== Os01g0947000 – Os01g0947000 protein in Oryza sativa [Q8GT15] ==

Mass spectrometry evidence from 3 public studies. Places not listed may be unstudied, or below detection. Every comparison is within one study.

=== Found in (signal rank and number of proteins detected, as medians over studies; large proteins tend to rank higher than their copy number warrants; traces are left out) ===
  seedling — #1400 of 4200 (1 study)
  leaf — #3200 of 7800 (1 study)
  shoot — #2900 of 4300 (1 study)

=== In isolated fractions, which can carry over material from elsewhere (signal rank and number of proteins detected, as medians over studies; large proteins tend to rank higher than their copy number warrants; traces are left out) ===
  shoot, extracellular vesicles — #1100 of 3900 (1 study)

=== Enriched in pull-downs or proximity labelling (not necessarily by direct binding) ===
  pull-down from GPX1-overexpressing line vs wild type, in pull-downs from native extracts of 2-week-old rice seedlings: 11× (n=3)